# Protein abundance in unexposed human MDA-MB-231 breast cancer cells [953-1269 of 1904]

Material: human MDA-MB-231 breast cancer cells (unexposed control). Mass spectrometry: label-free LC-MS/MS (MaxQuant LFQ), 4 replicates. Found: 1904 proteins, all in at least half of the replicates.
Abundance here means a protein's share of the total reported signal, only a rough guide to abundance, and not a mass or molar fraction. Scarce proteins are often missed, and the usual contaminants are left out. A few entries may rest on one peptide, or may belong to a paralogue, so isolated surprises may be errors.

PAWR (PRKC apoptosis WT1 regulator protein) [Q96IZ0]: 95 ppm; TBCB (Tubulin-folding cofactor B) [Q99426]: 95 ppm, seen in 2 of 4; ILK (Scaffold protein ILK) [Q13418]: 95 ppm, seen in 3 of 4; FKBP3 (Peptidyl-prolyl cis-trans isomerase FKBP3) [Q00688]: 95 ppm; HLA-C (HLA class I histocompatibility antigen, C alpha chain) [P10321]: 94 ppm; RO60 (RNA-binding protein RO60) [P10155]: 94 ppm; CUL2 (Cullin-2) [Q13617]: 94 ppm; UBE2C (Ubiquitin-conjugating enzyme E2 C) [O00762]: 93 ppm; COPS5 (COP9 signalosome complex subunit 5) [Q92905]: 93 ppm; NAPA (Alpha-soluble NSF attachment protein) [P54920]: 93 ppm; TPM1 (Tropomyosin 1) [F5H7S3]: 93 ppm; ARPC5L (Actin-related protein 2/3 complex subunit 5-like protein) [Q9BPX5]: 93 ppm; DCTN3 (Dynactin subunit 3) [O75935]: 92 ppm.
CAMK2D (Calcium/calmodulin-dependent protein kinase type II subunit delta) [Q13557]: 92 ppm; ANXA11 (Annexin A11) [P50995]: 92 ppm; PEA15 (Astrocytic phosphoprotein PEA-15) [Q15121]: 92 ppm, seen in 2 of 4; PPP1R2B/PPP1R2 (Protein phosphatase inhibitor 2 family member B) [Q6NXS1]: 92 ppm; DYNLRB1/DYNLRB2 (Dynein light chain roadblock-type 1) [Q9NP97]: 92 ppm; RAD23A (UV excision repair protein RAD23 homolog A) [P54725]: 91 ppm; ARHGEF1 (Rho guanine nucleotide exchange factor 1) [Q92888]: 90 ppm; IDE (Insulin-degrading enzyme) [P14735]: 90 ppm; COX5B (Cytochrome c oxidase subunit 5B, mitochondrial) [P10606]: 90 ppm; UGDH (UDP-glucose 6-dehydrogenase) [O60701]: 90 ppm; CELF1 (CUGBP Elav-like family member 1) [Q92879]: 90 ppm; HTRA1 (Serine protease HTRA1) [Q92743]: 90 ppm; MAT2B (Methionine adenosyltransferase 2 subunit beta) [Q9NZL9]: 89 ppm.
PSMB8 (Proteasome subunit beta type-8) [P28062]: 89 ppm; RGS10 (Regulator of G-protein signaling 10) [O43665]: 89 ppm; STOML2 (Stomatin-like protein 2, mitochondrial) [Q9UJZ1]: 89 ppm; VAPA (Vesicle-associated membrane protein-associated protein A) [Q9P0L0]: 88 ppm, seen in 2 of 4; CAVIN3 (Caveolae-associated protein 3) [Q969G5]: 88 ppm; RBMS2 (RNA-binding motif, single-stranded-interacting protein 2) [Q15434]: 88 ppm; PRPF40A (Pre-mRNA-processing factor 40 homolog A) [O75400]: 88 ppm; CD59 (CD59 glycoprotein) [P13987]: 88 ppm; ABCF1 (ATP-binding cassette sub-family F member 1) [Q8NE71]: 88 ppm; PRKDC (DNA-dependent protein kinase catalytic subunit) [P78527]: 87 ppm; PREP (Prolyl endopeptidase) [P48147]: 87 ppm; SRSF11 (Serine/arginine-rich splicing factor 11) [Q05519]: 87 ppm; NUP98 (Nuclear pore complex protein Nup98-Nup96) [P52948]: 86 ppm.
GSTZ1 (Maleylacetoacetate isomerase) [O43708]: 86 ppm; LGALS3 (Galectin-3) [P17931]: 86 ppm; BAG3 (BAG family molecular chaperone regulator 3) [O95817]: 86 ppm; IMPA1 (Inositol monophosphatase 1) [P29218]: 86 ppm; FAM136A (Protein FAM136A) [Q96C01]: 85 ppm; PALLD (Palladin) [Q8WX93]: 85 ppm; AP1M1 (AP-1 complex subunit mu-1) [Q9BXS5]: 85 ppm; CHCHD3 (MICOS complex subunit MIC19) [Q9NX63]: 85 ppm, seen in 2 of 4; DHPS (Deoxyhypusine synthase) [P49366]: 85 ppm; NAA50 (N-alpha-acetyltransferase 50) [Q9GZZ1]: 85 ppm; SNX3 (Sorting nexin-3) [O60493]: 85 ppm, seen in 2 of 4; GET3 (ATPase GET3) [O43681]: 85 ppm; ERP44 (Endoplasmic reticulum resident protein 44) [Q9BS26]: 85 ppm.
AIMP2 (Aminoacyl tRNA synthase complex-interacting multifunctional protein 2) [Q13155]: 84 ppm; ALDH2 (Aldehyde dehydrogenase, mitochondrial) [P05091]: 84 ppm; PSMB9 (Proteasome subunit beta type-9) [P28065]: 84 ppm; GNS (N-acetylglucosamine-6-sulfatase) [P15586]: 84 ppm; PAIP1 (Polyadenylate-binding protein-interacting protein 1) [Q9H074]: 83 ppm; SF3A3 (Splicing factor 3A subunit 3) [Q12874]: 83 ppm; COPE (Coatomer subunit epsilon) [O14579]: 83 ppm; RPN1 (Dolichyl-diphosphooligosaccharide--protein glycosyltransferase subunit 1) [P04843]: 83 ppm, seen in 2 of 4; AIMP1 (Aminoacyl tRNA synthase complex-interacting multifunctional protein 1) [Q12904]: 82 ppm; EIF1AX/EIF1AY (Eukaryotic translation initiation factor 1A, X-chromosomal) [P47813]: 82 ppm; DDX27 (Probable ATP-dependent RNA helicase DDX27) [Q96GQ7]: 82 ppm; OSBPL3 (Oxysterol-binding protein-related protein 3) [Q9H4L5]: 82 ppm; EIF2B5 (Translation initiation factor eIF2B subunit epsilon) [Q13144]: 82 ppm.
SEC22B (Vesicle-trafficking protein SEC22b) [O75396]: 81 ppm; UBE2I (SUMO-conjugating enzyme UBC9) [P63279]: 81 ppm; SUPT5H (Transcription elongation factor SPT5) [O00267]: 81 ppm; IGF2BP2 (Insulin-like growth factor 2 mRNA-binding protein 2) [Q9Y6M1]: 81 ppm; DAZAP1 (DAZ-associated protein 1) [Q96EP5]: 81 ppm; RBM12 (RNA-binding protein 12) [Q9NTZ6]: 81 ppm; CARS1 (Cysteine--tRNA ligase, cytoplasmic) [P49589]: 81 ppm; SYAP1 (Synapse-associated protein 1) [Q96A49]: 80 ppm; XPNPEP1 (Xaa-Pro aminopeptidase 1) [Q9NQW7]: 80 ppm; NPLOC4 (Nuclear protein localization protein 4 homolog) [Q8TAT6]: 80 ppm; RPL26 (Large ribosomal subunit protein uL24) [P61254]: 79 ppm, seen in 2 of 4; NIT2 (Omega-amidase NIT2) [Q9NQR4]: 79 ppm; ATL3 (Atlastin-3) [Q6DD88]: 79 ppm, seen in 2 of 4.
RANBP3 (Ran-binding protein 3) [Q9H6Z4]: 79 ppm; POGLUT3 (Protein O-glucosyltransferase 3) [Q7Z4H8]: 78 ppm; CRTAP (Cartilage-associated protein) [O75718]: 78 ppm, seen in 2 of 4; GALE (UDP-glucose 4-epimerase) [Q14376]: 78 ppm; MYO1B (Unconventional myosin-Ib) [O43795]: 78 ppm; SRSF10 (Serine/arginine-rich splicing factor 10) [O75494]: 78 ppm; DYNC1LI2 (Cytoplasmic dynein 1 light intermediate chain 2) [O43237]: 78 ppm; FAM50A (Protein FAM50A) [Q14320]: 78 ppm; MSH6 (DNA mismatch repair protein Msh6) [P52701]: 78 ppm; H1-0 (Histone H1.0) [P07305]: 77 ppm, seen in 2 of 4; EBNA1BP2 (Probable rRNA-processing protein EBP2) [Q99848]: 77 ppm; FUBP3 (Far upstream element-binding protein 3) [Q96I24]: 77 ppm; UBE2D2/UBE2D3 (Ubiquitin-conjugating enzyme E2 D2) [P62837]: 77 ppm, seen in 2 of 4.
UFM1 (Ubiquitin-fold modifier 1) [P61960]: 76 ppm; CPSF7 (Cleavage and polyadenylation specificity factor subunit 7) [Q8N684]: 76 ppm; H0YC42 (Tumor protein D52): 76 ppm, seen in 2 of 4; RPA2 (Replication protein A 32 kDa subunit) [P15927]: 76 ppm, seen in 2 of 4; UAP1L1 (UDP-N-acetylhexosamine pyrophosphorylase-like protein 1) [Q3KQV9]: 75 ppm; ZC3H14 (Zinc finger CCCH domain-containing protein 14) [Q6PJT7]: 75 ppm; SNX6 (Sorting nexin-6) [Q9UNH7]: 75 ppm; CARM1 (Histone-arginine methyltransferase CARM1) [Q86X55]: 75 ppm; TIAL1 (Nucleolysin TIAR) [Q01085]: 75 ppm; RAB3GAP2 (Rab3 GTPase-activating protein non-catalytic subunit) [Q9H2M9]: 75 ppm; ACO2 (Aconitate hydratase, mitochondrial) [Q99798]: 75 ppm; TIMM13 (Mitochondrial import inner membrane translocase subunit Tim13) [Q9Y5L4]: 75 ppm; PRPF4 (U4/U6 small nuclear ribonucleoprotein Prp4) [O43172]: 75 ppm.
CD9 (CD9 antigen) [P21926]: 75 ppm, seen in 2 of 4; PCNP (PEST proteolytic signal-containing nuclear protein) [Q8WW12]: 74 ppm; REXO2 (Oligoribonuclease, mitochondrial) [Q9Y3B8]: 74 ppm, seen in 2 of 4; CLINT1 (Clathrin interactor 1) [Q14677]: 74 ppm; THOP1 (Thimet oligopeptidase) [P52888]: 74 ppm; TCERG1 (Transcription elongation regulator 1) [O14776]: 74 ppm; TPX2 (Targeting protein for Xklp2) [Q9ULW0]: 73 ppm, seen in 2 of 4; SGTA (Small glutamine-rich tetratricopeptide repeat-containing protein alpha) [O43765]: 73 ppm; TRIR (Telomerase RNA component interacting RNase) [Q9BQ61]: 73 ppm; NNMT (Nicotinamide N-methyltransferase) [P40261]: 72 ppm; MCM4 (DNA replication licensing factor MCM4) [P33991]: 72 ppm; NOMO1/NOMO3/NOMO2 (BOS complex subunit NOMO1) [Q15155]: 72 ppm; ATXN10 (Ataxin-10) [Q9UBB4]: 72 ppm.
AIP (AH receptor-interacting protein) [O00170]: 72 ppm, seen in 2 of 4; ACSS2 (Acetyl-coenzyme A synthetase, cytoplasmic) [Q9NR19]: 71 ppm; CCN2 (CCN family member 2) [P29279]: 71 ppm; DBN1 (Drebrin) [Q16643]: 71 ppm; ATP6V1B2 (V-type proton ATPase subunit B, brain isoform) [P21281]: 71 ppm; METAP2 (Methionine aminopeptidase 2) [P50579]: 71 ppm; ITGA6 (Integrin alpha-6) [P23229]: 71 ppm; HADHA (Trifunctional enzyme subunit alpha, mitochondrial) [P40939]: 71 ppm; PLOD1 (Procollagen-lysine,2-oxoglutarate 5-dioxygenase 1) [Q02809]: 71 ppm; TXNDC9 (Thioredoxin domain-containing protein 9) [O14530]: 70 ppm; PLD3 (5'-3' exonuclease PLD3) [Q8IV08]: 70 ppm; STAU1 (Double-stranded RNA-binding protein Staufen homolog 1) [O95793]: 70 ppm; AIFM1 (Apoptosis-inducing factor 1, mitochondrial) [O95831]: 70 ppm, seen in 2 of 4.
DYNC1I2 (Cytoplasmic dynein 1 intermediate chain 2) [Q13409]: 70 ppm, seen in 3 of 4; PBDC1 (Protein PBDC1) [Q9BVG4]: 70 ppm; PALM2AKAP2 (PALM2-AKAP2 fusion protein) [Q9Y2D5]: 70 ppm; MRTO4 (mRNA turnover protein 4 homolog) [Q9UKD2]: 70 ppm; NAA10/NAA11 (N-alpha-acetyltransferase 10) [P41227]: 70 ppm; RAB14 (Ras-related protein Rab-14) [P61106]: 69 ppm; TP53RK (EKC/KEOPS complex subunit TP53RK) [Q96S44]: 69 ppm; COPZ1 (Coatomer subunit zeta-1) [P61923]: 69 ppm, seen in 3 of 4; SSR4 (Translocon-associated protein subunit delta) [P51571]: 69 ppm, seen in 2 of 4; LARP1 (La-related protein 1) [Q6PKG0]: 69 ppm; PODXL (Podocalyxin) [O00592]: 68 ppm; PITPNB (Phosphatidylinositol transfer protein beta isoform) [P48739]: 68 ppm; SMU1 (WD40 repeat-containing protein SMU1) [Q2TAY7]: 68 ppm.
CKAP4 (Cytoskeleton-associated protein 4) [Q07065]: 68 ppm; OSBP (Oxysterol-binding protein 1) [P22059]: 68 ppm; TMED10 (Transmembrane emp24 domain-containing protein 10) [P49755]: 67 ppm; PHF5A (PHD finger-like domain-containing protein 5A) [Q7RTV0]: 67 ppm, seen in 2 of 4; POLR2C (DNA-directed RNA polymerase II subunit RPB3) [P19387]: 67 ppm; NUP205 (Nuclear pore complex protein Nup205) [Q92621]: 67 ppm; C1QBP (Complement component 1 Q subcomponent-binding protein, mitochondrial) [Q07021]: 67 ppm, seen in 2 of 4; PYGL (Glycogen phosphorylase, liver form) [P06737]: 67 ppm; MMS19 (MMS19 nucleotide excision repair protein homolog) [Q96T76]: 67 ppm; LIN7C (Protein lin-7 homolog C) [Q9NUP9]: 66 ppm; EIF4E (Eukaryotic translation initiation factor 4E) [P06730]: 66 ppm, seen in 2 of 4; PTRHD1 (Putative peptidyl-tRNA hydrolase PTRHD1) [Q6GMV3]: 66 ppm, seen in 2 of 4; RTCA (RNA 3'-terminal phosphate cyclase) [O00442]: 65 ppm, seen in 3 of 4.
EPHA2 (Ephrin type-A receptor 2) [P29317]: 65 ppm; CHORDC1 (Cysteine and histidine-rich domain-containing protein 1) [Q9UHD1]: 65 ppm, seen in 3 of 4; RUFY1 (RUN and FYVE domain-containing protein 1) [Q96T51]: 65 ppm, seen in 2 of 4; ABCF2 (ATP-binding cassette sub-family F member 2) [Q9UG63]: 65 ppm; DNPH1 (5-hydroxymethyl-dUMP N-hydrolase) [O43598]: 65 ppm; CYRIB (CYFIP-related Rac1 interactor B) [Q9NUQ9]: 64 ppm; MAGOH (Protein mago nashi homolog) [P61326]: 64 ppm, seen in 2 of 4; YBX3 (Y-box-binding protein 3) [P16989]: 64 ppm; ECH1 (Delta(3,5)-Delta(2,4)-dienoyl-CoA isomerase, mitochondrial) [Q13011]: 64 ppm; POLR1C (DNA-directed RNA polymerases I and III subunit RPAC1) [O15160]: 64 ppm; GSTM1 (Glutathione S-transferase Mu 1) [P09488]: 64 ppm; CALD1 (Caldesmon) [Q05682]: 64 ppm, seen in 2 of 4; MRE11 (Double-strand break repair protein MRE11) [P49959]: 63 ppm.
WDR77 (Methylosome protein WDR77) [Q9BQA1]: 63 ppm; NAGK (N-acetyl-D-glucosamine kinase) [Q9UJ70]: 63 ppm; PDHB (Pyruvate dehydrogenase E1 component subunit beta, mitochondrial) [P11177]: 63 ppm, seen in 2 of 4; EIF2A (Eukaryotic translation initiation factor 2A) [Q9BY44]: 63 ppm; SEC24D (Protein transport protein Sec24D) [O94855]: 63 ppm; COPS4 (COP9 signalosome complex subunit 4) [Q9BT78]: 63 ppm, seen in 3 of 4; EPS15L1 (Epidermal growth factor receptor substrate 15-like 1) [Q9UBC2]: 63 ppm; CPPED1 (Serine/threonine-protein phosphatase CPPED1) [Q9BRF8]: 62 ppm; CCDC124 (Coiled-coil domain-containing protein 124) [Q96CT7]: 62 ppm; MTCH2 (Mitochondrial carrier homolog 2) [Q9Y6C9]: 62 ppm, seen in 2 of 4; FBP1 (Fructose-1,6-bisphosphatase 1) [P09467]: 62 ppm; AP3S1 (AP-3 complex subunit sigma-1) [Q92572]: 62 ppm; NCAPG (Condensin complex subunit 3) [Q9BPX3]: 61 ppm.
CTNNA1 (Catenin alpha-1) [P35221]: 61 ppm; NUP133 (Nuclear pore complex protein Nup133) [Q8WUM0]: 61 ppm, seen in 3 of 4; CSTF3 (Cleavage stimulation factor subunit 3) [Q12996]: 61 ppm; APRT (Adenine phosphoribosyltransferase) [P07741]: 61 ppm; PTPA (Serine/threonine-protein phosphatase 2A activator) [Q15257]: 60 ppm, seen in 2 of 4; OGFR (Opioid growth factor receptor) [Q9NZT2]: 60 ppm; NAA25 (N-alpha-acetyltransferase 25, NatB auxiliary subunit) [Q14CX7]: 60 ppm; HMGN4 (High mobility group nucleosome-binding domain-containing protein 4) [O00479]: 60 ppm, seen in 2 of 4; ARFGAP1 (ADP-ribosylation factor GTPase-activating protein 1) [Q8N6T3]: 60 ppm; ARMC6 (Armadillo repeat-containing protein 6) [Q6NXE6]: 59 ppm, seen in 3 of 4; GPKOW (G-patch domain and KOW motifs-containing protein) [Q92917]: 59 ppm; RSU1 (Ras suppressor protein 1) [Q15404]: 59 ppm; GMDS (GDP-mannose 4,6 dehydratase) [O60547]: 59 ppm.
SRP54 (Signal recognition particle subunit SRP54) [P61011]: 59 ppm; NUP160 (Nuclear pore complex protein Nup160) [Q12769]: 59 ppm; SMC1A (Structural maintenance of chromosomes protein 1A) [Q14683]: 59 ppm, seen in 2 of 4; PAPSS2 (Bifunctional 3'-phosphoadenosine 5'-phosphosulfate synthase 2) [O95340]: 59 ppm, seen in 3 of 4; SF3A2 (Splicing factor 3A subunit 2) [Q15428]: 59 ppm, seen in 2 of 4; ARFIP1 (Arfaptin-1) [P53367]: 59 ppm, seen in 3 of 4; CDK11B (Cyclin-dependent kinase 11B) [P21127]: 59 ppm; EIF2B1 (Translation initiation factor eIF2B subunit alpha) [Q14232]: 59 ppm; TCEA1 (Transcription elongation factor A protein 1) [P23193]: 59 ppm; SNRPG/SNRPGP15 (Small nuclear ribonucleoprotein G) [P62308]: 58 ppm, seen in 2 of 4; TTC9C (Tetratricopeptide repeat protein 9C) [Q8N5M4]: 58 ppm; KIF11 (Kinesin-like protein KIF11) [P52732]: 58 ppm; EIF4A2 (Eukaryotic initiation factor 4A-II) [Q14240]: 58 ppm.
DDX21 (Nucleolar RNA helicase 2) [Q9NR30]: 58 ppm; STAG2 (Cohesin subunit SA-2) [Q8N3U4]: 58 ppm; AP3D1 (AP-3 complex subunit delta-1) [O14617]: 58 ppm; RIC8A (Chaperone Ric-8A) [Q9NPQ8]: 57 ppm; NUP153 (Nuclear pore complex protein Nup153) [P49790]: 57 ppm; EXOSC6 (Exosome complex component MTR3) [Q5RKV6]: 57 ppm; SEC13 (Protein SEC13 homolog) [P55735]: 57 ppm; PLAA (Phospholipase A-2-activating protein) [Q9Y263]: 57 ppm, seen in 2 of 4; SPATS2L (SPATS2-like protein) [Q9NUQ6]: 57 ppm; CIRBP (Cold-inducible RNA-binding protein) [Q14011]: 57 ppm; UBXN7 (UBX domain-containing protein 7) [O94888]: 57 ppm, seen in 3 of 4; SH3BGRL (Adapter SH3BGRL) [O75368]: 57 ppm; SSBP1 (Single-stranded DNA-binding protein, mitochondrial) [Q04837]: 57 ppm.
FIS1 (Mitochondrial fission 1 protein) [Q9Y3D6]: 56 ppm, seen in 2 of 4; MOB1A/MOB1B (MOB kinase activator 1A) [Q9H8S9]: 56 ppm; TP53 (Cellular tumor antigen p53) [Q2XSC7]: 56 ppm; ROCK2 (Rho-associated protein kinase 2) [O75116]: 56 ppm; PPIH (Peptidyl-prolyl cis-trans isomerase H) [O43447]: 56 ppm; LSM8 (U6 snRNA-associated Sm-like protein LSm8) [O95777]: 56 ppm, seen in 3 of 4; ZNF207 (BUB3-interacting and GLEBS motif-containing protein ZNF207) [O43670]: 56 ppm, seen in 2 of 4; NUP214 (Nuclear pore complex protein Nup214) [P35658]: 55 ppm, seen in 3 of 4; PPP4R3A (Serine/threonine-protein phosphatase 4 regulatory subunit 3A) [Q6IN85]: 55 ppm; SPR (Sepiapterin reductase) [P35270]: 55 ppm; UNC13D (Protein unc-13 homolog D) [Q70J99]: 55 ppm; HADH (Hydroxyacyl-coenzyme A dehydrogenase, mitochondrial) [Q16836]: 55 ppm, seen in 3 of 4; UACA (Uveal autoantigen with coiled-coil domains and ankyrin repeats) [Q9BZF9]: 55 ppm.
PAPSS1 (Bifunctional 3'-phosphoadenosine 5'-phosphosulfate synthase 1) [O43252]: 54 ppm; MCM7 (DNA replication licensing factor MCM7) [P33993]: 54 ppm, seen in 2 of 4; BAIAP2 (BAR/IMD domain-containing adapter protein 2) [Q9UQB8]: 54 ppm; KYAT3 (Kynurenine--oxoglutarate transaminase 3) [Q6YP21]: 54 ppm; TTLL12 (Tubulin--tyrosine ligase-like protein 12) [Q14166]: 54 ppm; ARHGAP18 (Rho GTPase-activating protein 18) [Q8N392]: 54 ppm; PPP6C (Serine/threonine-protein phosphatase 6 catalytic subunit) [O00743]: 53 ppm; PIN1 (Peptidyl-prolyl cis-trans isomerase NIMA-interacting 1) [Q13526]: 53 ppm, seen in 3 of 4; ANXA4 (Annexin A4) [P09525]: 53 ppm; ALDH16A1 (Aldehyde dehydrogenase family 16 member A1) [Q8IZ83]: 53 ppm, seen in 3 of 4; NEDD8 (Ubiquitin-like protein NEDD8) [Q15843]: 53 ppm, seen in 3 of 4; PELO (Protein pelota homolog) [Q9BRX2]: 53 ppm; HMGB3 (High mobility group protein B3) [O15347]: 53 ppm.
GLTP (Glycolipid transfer protein) [Q9NZD2]: 53 ppm; LSM12 (Protein LSM12) [Q3MHD2]: 53 ppm, seen in 3 of 4; NCKAP1 (Nck-associated protein 1) [Q9Y2A7]: 53 ppm; NUP50 (Nuclear pore complex protein Nup50) [Q9UKX7]: 53 ppm; GOLPH3 (Golgi phosphoprotein 3) [Q9H4A6]: 53 ppm, seen in 3 of 4; QKI (KH domain-containing RNA-binding protein QKI) [Q96PU8]: 52 ppm; ARAF (Serine/threonine-protein kinase A-Raf) [P10398]: 52 ppm, seen in 2 of 4; FUS (RNA-binding protein FUS) [P35637]: 52 ppm, seen in 2 of 4; BRD4 (Bromodomain-containing protein 4) [O60885]: 52 ppm; FAM120A (Constitutive coactivator of PPAR-gamma-like protein 1) [Q9NZB2]: 52 ppm, seen in 2 of 4; WDR12 (Ribosome biogenesis protein WDR12) [Q9GZL7]: 52 ppm, seen in 2 of 4; PDAP1 (28 kDa heat- and acid-stable phosphoprotein) [Q13442]: 52 ppm; STK24 (Serine/threonine-protein kinase 24) [Q9Y6E0]: 52 ppm, seen in 3 of 4.
VTA1 (Vacuolar protein sorting-associated protein VTA1 homolog) [Q9NP79]: 52 ppm, seen in 2 of 4; DST (Dystonin) [Q03001]: 52 ppm; BROX (BRO1 domain-containing protein BROX) [Q5VW32]: 52 ppm, seen in 3 of 4; HMGCS1 (Hydroxymethylglutaryl-CoA synthase, cytoplasmic) [Q01581]: 52 ppm; NHERF2 (Na(+)/H(+) exchange regulatory cofactor NHE-RF2) [Q15599]: 52 ppm, seen in 3 of 4; S100A2 (Protein S100-A2) [P29034]: 51 ppm, seen in 2 of 4; ATP6V1A (V-type proton ATPase catalytic subunit A) [P38606]: 51 ppm, seen in 2 of 4; ARHGEF12 (Rho guanine nucleotide exchange factor 12) [Q9NZN5]: 51 ppm, seen in 2 of 4; RPA3 (Replication protein A 14 kDa subunit) [P35244]: 51 ppm; RAP1B/RAP1A (Ras-related protein Rap-1b) [P61224]: 51 ppm; EWSR1 (RNA-binding protein EWS) [Q01844]: 51 ppm; CKB (Creatine kinase B-type) [P12277]: 51 ppm; GSPT2 (Eukaryotic peptide chain release factor GTP-binding subunit ERF3B) [Q8IYD1]: 50 ppm, seen in 2 of 4.
PC (Pyruvate carboxylase, mitochondrial) [P11498]: 50 ppm; TBL1XR1/TBL1Y/TBL1X (F-box-like/WD repeat-containing protein TBL1XR1) [Q9BZK7]: 50 ppm; ARPC1A (Actin-related protein 2/3 complex subunit 1A) [Q92747]: 50 ppm, seen in 2 of 4; SH3GLB1 (Endophilin-B1) [Q9Y371]: 50 ppm; GRB2 (Growth factor receptor-bound protein 2) [P62993]: 49 ppm, seen in 2 of 4; STAM (Signal transducing adapter molecule 1) [Q92783]: 49 ppm; PLOD3 (Multifunctional procollagen lysine hydroxylase and glycosyltransferase LH3) [O60568]: 49 ppm; HEXB (Beta-hexosaminidase subunit beta) [P07686]: 49 ppm, seen in 2 of 4; ECHS1 (Enoyl-CoA hydratase, mitochondrial) [P30084]: 49 ppm, seen in 2 of 4; EIF2B2 (Translation initiation factor eIF2B subunit beta) [P49770]: 49 ppm, seen in 2 of 4; GNL3 (Guanine nucleotide-binding protein-like 3) [Q9BVP2]: 49 ppm; AASDHPPT (L-aminoadipate-semialdehyde dehydrogenase-phosphopantetheinyl transferase) [Q9NRN7]: 49 ppm; NUFIP2 (FMR1-interacting protein NUFIP2) [Q7Z417]: 49 ppm.
CMBL (Carboxymethylenebutenolidase homolog) [Q96DG6]: 49 ppm; WDR44 (WD repeat-containing protein 44) [Q5JSH3]: 49 ppm; MT1F/MT1L/MT1B (Metallothionein-1F) [P04733]: 49 ppm, seen in 2 of 4; UBA3 (NEDD8-activating enzyme E1 catalytic subunit) [Q8TBC4]: 49 ppm; RAD50 (DNA repair protein RAD50) [Q92878]: 49 ppm, seen in 3 of 4; BCAS2 (Pre-mRNA-splicing factor SPF27) [O75934]: 48 ppm; PPID (Peptidyl-prolyl cis-trans isomerase D) [Q08752]: 48 ppm; CAB39 (Calcium-binding protein 39) [Q9Y376]: 48 ppm, seen in 2 of 4; PURB (Transcriptional regulator protein Pur-beta) [Q96QR8]: 48 ppm, seen in 3 of 4; RPS6KA3 (Ribosomal protein S6 kinase alpha-3) [P51812]: 47 ppm; STRN4 (Striatin-4) [Q9NRL3]: 47 ppm; AHCYL1/AHCYL2 (S-adenosylhomocysteine hydrolase-like protein 1) [O43865]: 47 ppm, seen in 3 of 4; BRIX1 (Ribosome biogenesis protein BRX1 homolog) [Q8TDN6]: 47 ppm.
PDCL3 (Phosducin-like protein 3) [Q9H2J4]: 46 ppm; CKAP5 (Cytoskeleton-associated protein 5) [Q14008]: 46 ppm; PRP4K (Serine/threonine-protein kinase PRP4 homolog) [Q13523]: 46 ppm; LRRC59 (Leucine-rich repeat-containing protein 59) [Q96AG4]: 46 ppm, seen in 2 of 4; TRMT112 (Multifunctional methyltransferase subunit TRM112-like protein) [Q9UI30]: 46 ppm; UNC45A (Protein unc-45 homolog A) [Q9H3U1]: 46 ppm; LAMP2 (Lysosome-associated membrane glycoprotein 2) [P13473]: 46 ppm, seen in 2 of 4; TBCD (Tubulin-specific chaperone D) [Q9BTW9]: 46 ppm, seen in 2 of 4; ARL3 (ADP-ribosylation factor-like protein 3) [P36405]: 46 ppm, seen in 2 of 4; UBE2Z (Ubiquitin-conjugating enzyme E2 Z) [Q9H832]: 46 ppm, seen in 2 of 4; NELFB (Negative elongation factor B) [Q8WX92]: 45 ppm, seen in 3 of 4; AXL (Tyrosine-protein kinase receptor UFO) [P30530]: 45 ppm, seen in 3 of 4; ARF5 (ADP-ribosylation factor 5) [P84085]: 45 ppm, seen in 3 of 4.
ITGA2 (Integrin alpha-2) [P17301]: 45 ppm; NUCB2 (Nucleobindin-2) [P80303]: 45 ppm, seen in 2 of 4; SLC1A5 (Neutral amino acid transporter B(0)) [Q15758]: 44 ppm, seen in 2 of 4; P3H1 (Prolyl 3-hydroxylase 1) [Q32P28]: 44 ppm, seen in 2 of 4; BOLA2 (BolA-like protein 2) [Q9H3K6]: 44 ppm, seen in 3 of 4.